== Mus musculus Nuclear factor of activated T-cells, cytoplasmic 1 (Nfatc1) ==

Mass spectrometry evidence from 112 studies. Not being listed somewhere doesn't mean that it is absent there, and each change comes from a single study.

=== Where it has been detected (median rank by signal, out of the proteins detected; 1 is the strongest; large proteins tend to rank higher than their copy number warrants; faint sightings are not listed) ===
- peritoneal mast cells [rank 850 of 4700 (1 study)]
- osteoclasts [rank 940 of 3400 (1 study)]
- B cells [rank 1500 of 6800 (2 studies, 1200 to 1800)]
- natural killer cells [rank 1600 of 4600 (1 study)]
- naive CD4+ T cells [rank 1600 of 4500 (1 study)]
- activated B cells [rank 2200 of 7800 (2 studies, 1600 to 2800)]
- CD4+ T cells [rank 2200 of 7100 (6 studies, 1800 to 3500)]
- activated CD4+ T cells [rank 1800 of 4600 (2 studies, 1200 to 2400)]
- marginal zone B cells [rank 1900 of 4900 (1 study)]
- splenic marginal zone B cells [rank 1900 of 4900 (1 study)]
- mast cells [rank 2200 of 6600 (1 study)]
- spleen B cells [rank 2100 of 5900 (2 studies, 2000 to 2200)]
- peritoneal exudate cells [rank 1900 of 4700 (1 study)]
- CD8+ T cells [rank 2400 of 6800 (12 studies, middle half 1600 to 3200)]
- γδT17 cells [rank 2300 of 6100 (1 study)]
- thymus [rank 2700 of 7900 (2 studies, 1000 to 4300)]
- T cells [rank 2700 of 6800 (2 studies, 2500 to 2800)]
- lymph node T cells [rank 2700 of 7000 (1 study)]
- cytotoxic T cells [rank 2700 of 6600 (5 studies, 2600 to 3700)]
- skeletal muscle [rank 2700 of 6100 (2 studies, 2400 to 3000)]
- thoracic aorta [rank 3100 of 7900 (1 study)]
- spinal cord macrophages [rank 3200 of 8400 (1 study)]
- Th17 cells [rank 2800 of 6000 (1 study)]
- microglia [rank 2900 of 6300 (7 studies, 2300 to 4900)]
- Th2 cells [rank 3200 of 7200 (2 studies, 3100 to 3300)]
- lung neutrophils [rank 2500 of 4200 (1 study)]
- NIH-3T3 cells [rank 2600 of 4300 (1 study)]
- RAW264.7 cells [rank 3100 of 5700 (2 studies, 2900 to 3200)]
- bone marrow neutrophils [rank 2800 of 4200 (1 study)]
- naive CD8+ T cells [rank 3000 of 4700 (2 studies, 2900 to 3000)]
- blood progenitor cells [rank 3900 of 8300 (1 study)]
- MutuDC cells [rank 3500 of 6400 (1 study)]
- blood myeloid cells [rank 3400 of 6000 (1 study)]
- sciatic nerve [rank 3600 of 6700 (4 studies, 2800 to 4300)]
- T-cell blasts [rank 2900 of 4100 (1 study)]
- BMA3.1A7 cells [rank 3300 of 5500 (1 study)]
- heart [rank 3100 of 4800 (2 studies, 3000 to 3200)]
- diaphragm [rank 3600 of 6100 (1 study)]
- activated splenocytes [rank 3300 of 5000 (1 study)]
- cultured microglia [rank 3900 of 7000 (1 study)]
- AML cells [rank 3600 of 5600 (1 study)]
- immortalized bone marrow-derived macrophages [rank 3600 of 5700 (2 studies, 3200 to 4000)]
- liver [rank 3700 of 5800 (6 studies, 2500 to 6200)]
- lung [rank 4100 of 6800 (8 studies, middle half 3200 to 4500)]
- brain endothelial cells [rank 4300 of 7200 (1 study)]
- peritoneal macrophages [rank 4200 of 6800 (1 study)]
- spleen [rank 4600 of 8100 (7 studies, 1500 to 4900)]
- bone marrow-derived macrophages [rank 4100 of 6300 (5 studies, 2600 to 5000)]
- Hepa 1-6 cells [rank 4600 of 7800 (1 study)]
- splenic red pulp macrophages [rank 4200 of 6400 (1 study)]
- glomeruli [rank 5300 of 9700 (1 study)]
- embryonic fibroblasts [rank 4400 of 6400 (1 study)]
- glomerulus [rank 4400 of 6300 (1 study)]
- C2C12 cells [rank 4700 of 7200 (1 study)]
- IMG microglial cells [rank 5100 of 8100 (1 study)]
- visceral adipose tissue [rank 5900 of 8700 (1 study)]
- subcutaneous adipose tissue [rank 5900 of 8700 (1 study)]
- kidney [rank 7400 of 11000 (1 study)]

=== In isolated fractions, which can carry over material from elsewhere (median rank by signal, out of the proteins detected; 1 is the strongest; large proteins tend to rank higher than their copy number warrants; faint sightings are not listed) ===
- bone marrow, cytoplasm [rank 1400 of 7300 (1 study)]

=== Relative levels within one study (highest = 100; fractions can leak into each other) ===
- microglia 100, cultured microglia 40, BV-2 cells 12

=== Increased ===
- activated vs naive — primary B cells from mouse lymph nodes — 2.1x (n=3)
- anti-IgM (40 h) vs naive — B cells purified from lymph nodes of adult C57BL/6 mice — 2.8x (n=3)
- anti-IgM + anti-CD40 (40 h) vs naive — B cells purified from lymph nodes of adult C57BL/6 mice — 2.2x (n=3)
- anti-IgM + anti-CD40 + IL-4 (40 h) vs naive — B cells purified from lymph nodes of adult C57BL/6 mice — 1.9x (n=3)
- anti-IgM + IL-4 (40 h) vs naive — B cells purified from lymph nodes of adult C57BL/6 mice — 1.8x (n=3)
- Compound 27 Elovl1 inhibitor (5 days) vs vehicle — cytoplasmic fraction of bone marrow cells from INR leukemic mice co-cultured with bone marrow endothelial cells — 1.7x (n=3)
- Foxn1 overexpression vs GFP control, both in normoxia — cultured mouse keratinocytes co-cultured with dermal fibroblasts — 6.6x
- Foxn1 overexpression vs GFP control, both in hypoxia — cultured mouse keratinocytes co-cultured with dermal fibroblasts — 2.4x
- 24 h activation with anti-CD3/CD28 vs resting, young mice — naive CD4+ T cells purified from spleens of mice — quantified only in young activated (n=3)
- anoxia vs normoxia, both in soft collagen matrix — NIH 3T3 mouse fibroblasts embedded in 3D collagen type I matrices — 1.6x (n=3)
- cerulein-induced acute pancreatitis vs sham — pancreas of mice — 1.8x (n=6)
- Psmb7 knockout vs ROSA control knockout, both stimulated with LPS — RAW264.7-Dox-Cas9 mouse macrophage cells with Cas9 induced by doxycycline — 1.5x (n=3)
- 4 weeks vs 1 week of age — spleen of C57BL/6J mice — 3.1x (n=10)
- activated (CD11a-positive) vs control (CD11a-negative) CD4+ T cells, in wild-type mice — flow-sorted splenic CD4+ T cells from Plasmodium chabaudi-infected mice at day 6 of infection — 2.7x (n=3)

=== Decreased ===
- TLR9 ligand added vs none, in wild-type B cells stimulated with anti-IgM and anti-CD40 — splenic CD23+ B cells from mice, purified and stimulated in vitro — 2.2x (n=4)
- TLR9 ligand added vs none, in Rock1 knockout B cells stimulated with anti-IgM and anti-CD40 — splenic CD23+ B cells from mice, purified and stimulated in vitro — 1.8x (n=4)
- 200 nM halofuginone (5 h) vs untreated, in eIF2α S/S cells — mouse embryonic fibroblasts with wild-type eIF2α (S/S) — 1.4x (n=2)
- LPS (24 h) vs untreated, in wild type cells — immortalized adult-derived mouse microglial (IMG) cells — 1.6x (n=3)
- LPS (24 h) vs untreated, in Kdm5b knockout cells — immortalized adult-derived mouse microglial (IMG) cells — 1.6x (n=3)
- LPS (12 h) vs untreated — immortalised bone marrow-derived macrophages (iBMDM) from mice, control sgRNA — 1.7x (n=4)
- Pam3CSK4 priming then transfected Kdo2-lipid A vs untreated — immortalized bone-marrow-derived macrophages from mice — quantified only in Untreated (n=3)
- Slc6a6 (TauT) knockout vs wild type — Lin-negative leukemia stem cells sorted from spleens of leukemic mice — 1.9x (n=5)
- advanced NASH (fibrotic) vs normal — liver of mice — 1.6x (n=8)
- fast food-mimicking diet vs low-fat diet, both at 22 °C for 24 weeks — liver of adult male mice — 1.5x (n=6)

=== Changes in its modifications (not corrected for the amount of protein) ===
- S226 phosphorylation (O88942): JAK2 V617F vs wild-type JAK2, both untreated — mouse Ba/F3 pro-B cells expressing JAK2 — quantified only in V617F untreated (n=4)
- S235 phosphorylation (O88942): JAK2 V617F vs wild-type JAK2, both untreated — mouse Ba/F3 pro-B cells expressing JAK2 — 1.6x lower (n=4)
- S241 phosphorylation (O88942): EPO vs untreated, wild-type JAK2 — mouse Ba/F3 pro-B cells expressing JAK2 — quantified only in WT untreated (n=4)
- S241 phosphorylation (O88942): MEK inhibitor vs DMSO — mouse Ba/F3 pro-B cells expressing JAK2 V617F — 11x lower (n=4)
- S243 phosphorylation (O88942): EPO vs untreated, wild-type JAK2 — mouse Ba/F3 pro-B cells expressing JAK2 — quantified only in WT EPO (n=4)